## Homo sapiens DNAJB12 (DnaJ homolog subfamily B member 12) (entries 1 to 285 of 571)

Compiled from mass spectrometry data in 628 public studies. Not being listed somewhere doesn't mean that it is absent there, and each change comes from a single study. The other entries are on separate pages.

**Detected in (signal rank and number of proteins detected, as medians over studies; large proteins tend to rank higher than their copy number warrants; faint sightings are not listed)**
• head and neck squamous cell carcinoma tumor; rank 1200 of 9200 (1 study)
• foreskin fibroblasts; rank 1200 of 7200 (1 study)
• myocardium; rank 1100 of 6000 (1 study)
• OECM-1 cells; rank 1200 of 6700 (1 study)
• MFM223 and MDA-MB-231 cells; rank 1400 of 6900 (1 study)
• Flp-In T-REx 293 cells; rank 1500 of 8300 (1 study)
• A549-ACE2 cells; rank 1300 of 5700 (3 studies, 1100 to 2700)
• A549-ACE2 cells (Homo sapiens with Severe acute respiratory syndrome coronavirus 2); rank 1300 of 5700 (3 studies, 1200 to 2900)
• PEO1 cells; rank 1600 of 6300 (1 study)
• HFFF-TERT fibroblasts (Homo sapiens with human cytomegalovirus); rank 1700 of 7300 (1 study)
• brown adipocytes; rank 1100 of 3100 (1 study)
• proximal tubular epithelial cells; rank 1700 of 6400 (1 study)
• fibroblasts (Homo sapiens with Murine respirovirus); rank 1800 of 7300 (1 study)
• NUGC-4 cells; rank 1000 of 2300 (1 study)
• breast cell lines; rank 1000 of 2300 (1 study)
• HaCaT cells (Homo sapiens with Human alphaherpesvirus 1); rank 1600 of 5800 (1 study)
• SKOV3-IP1 cells; rank 1700 of 6300 (1 study)
• MKN45 cells; rank 1100 of 2400 (1 study)
• GP2d cells; rank 1800 of 6200 (1 study)
• BLM cells; rank 2000 of 7700 (1 study)
• 1BR3-hTERT cells; rank 1900 of 7400 (1 study)
• SNU-C5 cells (Homo sapiens with Escherichia coli); rank 2200 of 9100 (1 study)
• HaCaT cells; rank 2100 of 8400 (3 studies, 1700 to 3200)
• MCF7-TR cells; rank 840 of 1300 (1 study)
• GSC456 glioblastoma stem cells; rank 2000 of 7000 (1 study)
• SNU-C5 cells; rank 2100 of 8000 (1 study)
• HLE-B3 cells; rank 1700 of 4600 (1 study)
• fibroblasts; rank 2100 of 7000 (4 studies, 1800 to 2600)
• EBC-1 cells; rank 1700 of 5000 (2 studies, 1100 to 2400)
• SCC-25 cells; rank 1400 of 3300 (1 study)
• HK-2 cells (Homo sapiens with Severe acute respiratory syndrome coronavirus 2); rank 1600 of 4300 (1 study)
• BeWo b30 cells; rank 1600 of 4000 (1 study)
• N/TERT-1 keratinocytes; rank 2100 of 6900 (1 study)
• KMS-34 cells; rank 1700 of 4700 (1 study)
• liver spheroids; rank 1900 of 5900 (1 study)
• RERF-LC-KJ cells; rank 1400 of 3300 (1 study)
• A-498 cells; rank 2200 of 7400 (1 study)
• DU145 cells; rank 2000 of 6200 (2 studies, 1100 to 2900)
• cultured breast cell line; rank 2200 of 6900 (1 study)
• RPE1 cells; rank 1900 of 5100 (2 studies, 1300 to 2400)
• HMC3 cells; rank 2300 of 8100 (2 studies, 2000 to 2600)
• fibroblasts (Homo sapiens with Human betaherpesvirus 5); rank 2200 of 6900 (1 study)
• coronary artery smooth muscle cells; rank 1600 of 3800 (1 study)
• NCI-H929 cells; rank 2400 of 8500 (1 study)
• embryoid bodies; rank 2300 of 7200 (1 study)
• SCC61 cells; rank 1500 of 3300 (1 study)
• fibroblasts (Homo sapiens with human cytomegalovirus); rank 2200 of 6600 (1 study)
• AsPC-1 cells; rank 2200 of 6700 (1 study)
• NCI-H1975 cells; rank 2400 of 7900 (1 study)
• MCF7 and T47D cells; rank 2400 of 7400 (1 study)
• HFF-1 cells (Homo sapiens with Human betaherpesvirus 5); rank 1900 of 5100 (1 study)
• TIG-3 cells; rank 2200 of 6700 (1 study)
• BT-549 cells; rank 2300 of 7000 (3 studies, 2200 to 3800)
• 1321N1 cells; rank 2900 of 11000 (1 study)
• OVCAR-3 cells; rank 2600 of 8700 (2 studies, 1900 to 3200)
• pericytes (Homo sapiens with Severe acute respiratory syndrome coronavirus 2); rank 2200 of 6500 (1 study)
• HFE145 cells; rank 1400 of 2400 (1 study)
• SK-MEL-28 cells; rank 2900 of 11000 (1 study)
• MM6 cells; rank 2200 of 5900 (1 study)
• bone marrow mesenchymal stem cells; rank 2400 of 7100 (1 study)
• renal proximal tubular epithelial cells; rank 2500 of 7500 (1 study)
• NCI-H1568 cells; rank 2400 of 7200 (1 study)
• HFFF-TERT fibroblasts (Homo sapiens with Vaccinia virus); rank 2400 of 6900 (2 studies, 2100 to 2700)
• prostate cancer cells; rank 2600 of 8400 (2 studies, 1900 to 3300)
• microglia; rank 2500 of 7200 (1 study)
• renal proximal tubular epithelial cells (Homo sapiens with BK polyomavirus); rank 2500 of 7500 (1 study)
• Ishikawa cells; rank 2400 of 6800 (1 study)
• NCI-H2030 cells; rank 2600 of 7900 (1 study)
• AML cells; rank 2300 of 6000 (3 studies, 1500 to 4100)
• HCT-15 cells; rank 2200 of 5900 (2 studies, 1600 to 2800)
• pericytes (Homo sapiens with Human immunodeficiency virus 1 with Severe acute respiratory syndrome coronavirus 2); rank 2400 of 6500 (1 study)
• SK-MEL-147 cells; rank 2600 of 8000 (1 study)
• valve interstitial cells; rank 2600 of 7600 (1 study)
• OV231 cells; rank 2500 of 7200 (1 study)
• osteoblasts; rank 2500 of 7100 (1 study)
• HFFF-TERT fibroblasts; rank 2400 of 6900 (2 studies, 2200 to 2700)
• Huh-7 Lunet cells; rank 1500 of 2700 (1 study)
• RD cells (Homo sapiens with Enterovirus A71); rank 1500 of 2600 (1 study)
• ERα-CALUX cells; rank 2000 of 4700 (1 study)
• LS1034 cells; rank 2600 of 7900 (1 study)
• RKO cells; rank 2400 of 6500 (6 studies, 1200 to 3000)
• HT-1080 cells; rank 2400 of 6600 (4 studies, 2100 to 2800)
• HSC-6 cells; rank 1700 of 3200 (1 study)
• UM-UC-3 cells; rank 2200 of 5200 (1 study)
• hTERT RPE-1 cells; rank 2500 of 7100 (3 studies, 2200 to 4700)
• A431 cells; rank 2700 of 8000 (2 studies, 2400 to 3000)
• bladder cancer cell lines; rank 2100 of 4900 (1 study)
• HFFF2 cells (Homo sapiens with Human betaherpesvirus 5); rank 2500 of 6800 (1 study)
• urothelial cells (Homo sapiens with BK polyomavirus); rank 2600 of 7500 (1 study)
• SU.86.86 cells; rank 2700 of 7900 (1 study)
• giant cell tumor of bone cells; rank 2600 of 7000 (1 study)
• KYSE-270 cells; rank 2800 of 8300 (1 study)
• Caco-2 cells (Homo sapiens with Severe acute respiratory syndrome coronavirus 2); rank 2200 of 5100 (4 studies, 2000 to 3100)
• Mono-Mac-6 cells; rank 2400 of 6000 (1 study)
• retinal pigment epithelium; rank 2600 of 7100 (1 study)
• JSQ-3 cells; rank 1800 of 3300 (1 study)
• A549 cells; rank 2600 of 6700 (22 studies, middle half 2000 to 2800)
• urothelial cells; rank 2700 of 7500 (1 study)
• KM12L4a cells; rank 2400 of 5600 (1 study)
• MCF-7 cells; rank 2600 of 6900 (17 studies, middle half 2400 to 3200)
• CD8+ CAR-T cells; rank 2500 of 6400 (1 study)
• Capan-2 cells; rank 2200 of 4900 (1 study)
• MDA-MB-468 cells; rank 3000 of 8800 (2 studies, 2700 to 3300)
• GAMG cells; rank 2700 of 7000 (2 studies, 2200 to 3100)
• DLD-1 cells; rank 2800 of 7800 (4 studies, 1300 to 3300)
• HEK293A cells; rank 2100 of 4400 (1 study)
• mature monocyte-derived dendritic cells (Homo sapiens with human herpesvirus 1); rank 2000 of 3800 (1 study)
• SK-MEL-2 cells; rank 2900 of 8000 (1 study)
• OE19 cells; rank 1800 of 3200 (1 study)
• Calu-3 cells (Homo sapiens with Severe acute respiratory syndrome coronavirus 2); rank 2800 of 7400 (3 studies, 2700 to 3400)
• Caco-2 cells; rank 2300 of 4900 (4 studies, 1000 to 2500)
• A549 cells (Homo sapiens with Severe acute respiratory syndrome coronavirus 2); rank 2200 of 4500 (3 studies, 1800 to 3000)
• MelJuSo cells; rank 2700 of 6700 (1 study)
• TT cells; rank 2900 of 8100 (1 study)
• OCI-AML2 cells; rank 2400 of 5200 (2 studies, 2200 to 2500)
• mature monocyte-derived dendritic cells (Homo sapiens with human herpesvirus 2); rank 2000 of 3800 (1 study)
• stratum corneum; rank 2000 of 3500 (1 study)
• HL-60 cells; rank 2500 of 5700 (3 studies, 2400 to 3600)
• LS180 cells; rank 3500 of 11000 (1 study)
• cholangiocytes; rank 2900 of 7500 (1 study)
• Kasumi-1 cells; rank 2400 of 5200 (2 studies, 1600 to 3200)
• U2OS cells; rank 2800 of 7000 (10 studies, middle half 2200 to 3200)
• osteosarcoma cells; rank 2800 of 7100 (1 study)
• thoracic aorta; rank 2800 of 6800 (1 study)
• luminal progenitor cells; rank 2600 of 5800 (1 study)
• SQ20B cells; rank 1900 of 3200 (1 study)
• LNCaP AI cells; rank 2800 of 6700 (1 study)
• pericytes; rank 2700 of 6500 (1 study)
• breast tumor; rank 2800 of 6700 (1 study)
• CD4+ CAR-T cells; rank 2400 of 5100 (1 study)
• HFF-1 cells; rank 2900 of 7200 (2 studies, 2300 to 3400)
• U-87 MG cells; rank 3000 of 7900 (2 studies)
• HSMM-C3 cells; rank 2200 of 4100 (1 study)
• mature monocyte-derived dendritic cells; rank 2100 of 3800 (1 study)
• A549-hACE2 cells (Homo sapiens with Severe acute respiratory syndrome coronavirus 2); rank 2800 of 6700 (1 study)
• Calu-3 cells; rank 2900 of 7400 (2 studies, 2400 to 3500)
• NB1 cells; rank 3100 of 8300 (2 studies, 2500 to 3700)
• urothelial tumoroids; rank 2100 of 3800 (1 study)
• A549-hACE2 cells; rank 2800 of 6700 (1 study)
• SW1990 cells; rank 2900 of 7000 (1 study)
• T24 cells; rank 2600 of 5700 (3 studies, 1900 to 4100)
• KBM-7 cells; rank 3000 of 7500 (1 study)
• CD4+ T cells; rank 3000 of 7700 (2 studies, 1800 to 4200)
• A549 cells (Homo sapiens with Influenza B virus); rank 2500 of 5300 (1 study)
• bronchoalveolar lavage fluid; rank 2400 of 4600 (1 study)
• mesenchymal stem cells; rank 2900 of 7200 (2 studies, 2400 to 3500)
• OCI-AML3 cells; rank 2500 of 5200 (2 studies, 2000 to 3100)
• AC16 cells (Homo sapiens with Severe acute respiratory syndrome coronavirus 2); rank 2300 of 4400 (1 study)
• monocyte-derived mature dendritic cells (Homo sapiens with Human alphaherpesvirus 1); rank 2200 of 3900 (1 study)
• RD cells; rank 3100 of 7700 (2 studies, 2800 to 3400)
• bile duct; rank 2400 of 4600 (1 study)
• MDA-MB-231 cells; rank 2800 of 6200 (17 studies, middle half 2200 to 3300)
• Panc 10.05 cells; rank 2600 of 5500 (1 study)
• LNCaP cells; rank 2800 of 6300 (5 studies, 1400 to 4500)
• THP-1 cells; rank 2800 of 6000 (11 studies, middle half 2400 to 3200)
• mammary xenograft tumor (Homo sapiens with Mus musculus); rank 3200 of 8100 (1 study)
• monocyte-derived macrophages; rank 2700 of 5700 (6 studies, 2200 to 3600)
• OCI-Ly1 cells; rank 3200 of 7900 (1 study)
• A549 cells (Homo sapiens with Influenza A virus); rank 3000 of 7100 (4 studies, 2800 to 3100)
• monocyte-derived mature dendritic cells (Homo sapiens with Human alphaherpesvirus 2); rank 2200 of 3900 (1 study)
• OE33 cells; rank 2400 of 4600 (2 studies, 1800 to 3000)
• NB4 cells; rank 2800 of 6000 (1 study)
• ML-2 cells; rank 2700 of 5800 (1 study)
• hepatocytes; rank 2600 of 5200 (2 studies)
• cancer-associated fibroblasts; rank 3000 of 6700 (2 studies, 2700 to 3200)
• temporal artery; rank 2300 of 4200 (1 study)
• A549-ACE2 cells (Homo sapiens with Severe acute respiratory syndrome-related coronavirus); rank 2700 of 5700 (1 study)
• HPAF-II cells; rank 2600 of 4900 (1 study)
• Huh1 cells; rank 2800 of 5900 (2 studies, 2500 to 3100)
• HFFF-TERT fibroblasts (Homo sapiens with Human betaherpesvirus 5); rank 3100 of 7000 (2 studies, 1900 to 4200)
• stem cell-derived islets; rank 2500 of 4700 (1 study)
• Huh7 cells; rank 3100 of 7400 (9 studies, middle half 2700 to 3400)
• embryonic stem cells; rank 3300 of 8100 (4 studies, 2800 to 3800)
• MRC-5 cells; rank 2200 of 3500 (1 study)
• low-grade serous ovarian carcinoma cell lines; rank 2700 of 5500 (1 study)
• bone marrow stromal stem cells; rank 2200 of 3700 (1 study)
• AC16 cells; rank 3000 of 6500 (2 studies, 2900 to 3100)
• PLB-985 cells; rank 2900 of 5900 (1 study)
• muscle-tendon tissue; rank 2000 of 3000 (1 study)
• LPS141 cells; rank 3400 of 8200 (1 study)
• MEL202 R625G-DEG cells; rank 3300 of 7900 (1 study)
• granulosa cells; rank 2600 of 4600 (3 studies, 2400 to 3000)
• Huh7 cells (Homo sapiens with SARS coronavirus); rank 3000 of 6500 (1 study)
• Hs 578T cells; rank 2900 of 5800 (1 study)
• SIG-M5 cells; rank 2900 of 5800 (1 study)
• A549 cells (Homo sapiens with Human adenovirus C serotype 5); rank 2800 of 5600 (1 study)
• HEK293T cells; rank 3000 of 6300 (23 studies, middle half 2300 to 3600)
• MV4-11 cells; rank 3000 of 6300 (6 studies, 1800 to 4600)
• metastatic pancreatic ductal adenocarcinoma tumor; rank 3200 of 7000 (1 study)
• HT-29 cells; rank 3300 of 7500 (5 studies, 1900 to 4100)
• monocyte-derived mature dendritic cells; rank 2400 of 3900 (1 study)
• HPAC cells; rank 3000 of 6100 (1 study)
• trophectoderm stem cells; rank 2100 of 3000 (1 study)
• occipital artery; rank 2500 of 4200 (1 study)
• umbilical vein endothelial cells; rank 3100 of 6500 (1 study)
• U1 cells (Homo sapiens with Human immunodeficiency virus 1); rank 3100 of 6400 (1 study)
• HCCLM3 cells; rank 2900 of 5800 (1 study)
• ARPE-19 cells; rank 3500 of 8300 (1 study)
• T-REx-293 cells; rank 3200 of 7100 (2 studies, 2500 to 4000)
• soleus muscle; rank 2900 of 5800 (1 study)
• 22Rv1 cells; rank 3000 of 6000 (5 studies, 2200 to 4200)
• MOLM-13 cells; rank 3400 of 7600 (2 studies, 3000 to 3700)
• H226 cells; rank 2200 of 3100 (1 study)
• CHME3 cells; rank 2400 of 3800 (1 study)
• MNT-1 cells; rank 2900 of 5800 (2 studies, 1800 to 4100)
• liver; rank 2700 of 5000 (10 studies, middle half 2200 to 2900)
• T cells; rank 2600 of 4400 (3 studies, 2400 to 3200)
• TEX cells; rank 3200 of 6800 (1 study)
• Huh7 cells (Homo sapiens with Severe acute respiratory syndrome coronavirus 2); rank 3000 of 5900 (2 studies, 2700 to 3300)
• SK-OV-3 cells; rank 2600 of 4400 (2 studies, 2200 to 3000)
• 293T cells; rank 3400 of 7600 (1 study)
• UT-7 cells; rank 3000 of 5900 (1 study)
• U937 cells; rank 3000 of 5800 (5 studies, 2200 to 4300)
• HCT116 cells; rank 3200 of 6500 (18 studies, middle half 2800 to 3400)
• gastric cancer cell lines; rank 3400 of 7500 (1 study)
• liver sinusoidal endothelial cells; rank 3300 of 6800 (1 study)
• 293T cells (Homo sapiens with Severe acute respiratory syndrome coronavirus 2); rank 3400 of 7600 (1 study)
• PL-21 cells; rank 3000 of 5700 (1 study)
• pancreatic cancer cells; rank 3100 of 6300 (3 studies, 2400 to 3600)
• urothelial tumor cells; rank 2400 of 3700 (1 study)
• keratinocytes; rank 2600 of 4300 (1 study)
• dermal lymphatic endothelial cells; rank 2700 of 4600 (1 study)
• Ramos cells; rank 3300 of 6700 (2 studies, 1900 to 4600)
• hepatic stellate cells; rank 3200 of 6400 (1 study)
• SW480 cells; rank 3300 of 6900 (7 studies, 2200 to 5700)
• SW620 cells; rank 3300 of 6700 (4 studies, 1800 to 3900)
• CuFi-5 cells; rank 2400 of 3700 (1 study)
• HEK293 cells; rank 3300 of 7000 (34 studies, middle half 2500 to 4000)
• SNU-387 cells; rank 3200 of 6300 (2 studies, 3100 to 3300)
• MD55A3 cells; rank 3500 of 7700 (1 study)
• T-ALL cells; rank 3500 of 7500 (1 study)
• RS4;11 cells; rank 3100 of 5800 (1 study)
• Huh7 cells (Homo sapiens with MERS coronavirus); rank 3300 of 6900 (1 study)
• SD-1 cells; rank 3000 of 5700 (1 study)
• cancer cell lines; rank 3400 of 6900 (2 studies, 3200 to 3500)
• A375 cells; rank 3300 of 6800 (5 studies, 2900 to 4300)
• SCC13 cells; rank 2700 of 4400 (1 study)
• HPNE cells; rank 2800 of 4900 (1 study)
• Panc-1 cells; rank 3300 of 6600 (5 studies, 2400 to 3500)
• Jurkat cells; rank 3400 of 7000 (10 studies, middle half 2900 to 3500)
• blastocyst; rank 3100 of 5800 (1 study)
• prefrontal cortex; rank 3800 of 8500 (1 study)
• iPSC-derived neural cells; rank 3700 of 8300 (1 study)
• CA1 region of hippocampus; rank 3000 of 5300 (1 study)
• jejunal enterocytes; rank 3200 of 6200 (1 study)
• aortic endothelial cells; rank 3200 of 6100 (2 studies, 2200 to 4300)
• K562 cells; rank 3500 of 7300 (11 studies, middle half 2600 to 3800)
• HepG2 cells; rank 3500 of 7000 (14 studies, middle half 2700 to 3800)
• dermal fibroblasts; rank 3200 of 5800 (6 studies, 2500 to 4500)
• SNU-423 cells; rank 3400 of 6600 (1 study)
• OVCAR-8 cells; rank 3300 of 6300 (2 studies, 2600 to 4000)
• NIH:OVCAR-3 cells; rank 2900 of 4900 (1 study)
• KG-1 cells; rank 3200 of 6000 (1 study)
• pleura; rank 3100 of 5500 (1 study)
• MCF10A cells; rank 3600 of 7300 (4 studies, 3300 to 4600)
• Hep3B2.1-7 cells; rank 3400 of 6600 (1 study)
• RCC4 cells; rank 3400 of 6300 (1 study)
• KG-1a cells; rank 3300 of 6000 (1 study)
• PC-3 cells; rank 3600 of 7200 (6 studies, 1800 to 5500)
• NCI-H292 cells; rank 3300 of 6000 (1 study)
• pancreatic tumor; rank 3900 of 8200 (2 studies, 3100 to 4700)
• THP-1 macrophages; rank 3200 of 5500 (5 studies, 2200 to 4900)
• EOL-1 cells; rank 3300 of 5900 (1 study)
• BT-20 cells; rank 3900 of 8100 (1 study)
• brain microvascular endothelial cells; rank 3500 of 6500 (2 studies, 3300 to 3600)
• cultured cancer cells; rank 3900 of 8300 (1 study)
• OVSAHO cells; rank 3000 of 5000 (1 study)
• JJN-3 cells; rank 3900 of 8400 (1 study)
• LX-2 cells; rank 3700 of 7300 (2 studies, 3000 to 4400)
• OCI-AML5 cells; rank 3300 of 5900 (1 study)
• ME-1 cells; rank 3300 of 5800 (1 study)
• SKM-1 cells; rank 3300 of 6000 (1 study)
• RH36 cells; rank 2800 of 4300 (1 study)
• NCI-H660 cells; rank 4200 of 9500 (1 study)
• PNT1A cells; rank 3200 of 5300 (1 study)
• cerebral cortex; rank 3400 of 6200 (2 studies, 2900 to 3900)
• KM12SM cells; rank 3600 of 6700 (1 study)
• 143B cells; rank 2900 of 4500 (1 study)
• BT40 cells; rank 3000 of 4600 (1 study)
• induced pluripotent stem cells; rank 3900 of 7700 (14 studies, middle half 3100 to 4300)
• pancreatic islets; rank 3300 of 5800 (2 studies, 1900 to 4800)
• colorectal cancer organoids; rank 3500 of 6300 (2 studies)
• DKFZ-BT66 cells; rank 3300 of 5700 (1 study)
• placenta barrier model; rank 3700 of 7000 (1 study)
• EA.hy926 cells; rank 3900 of 7900 (2 studies, 3200 to 4700)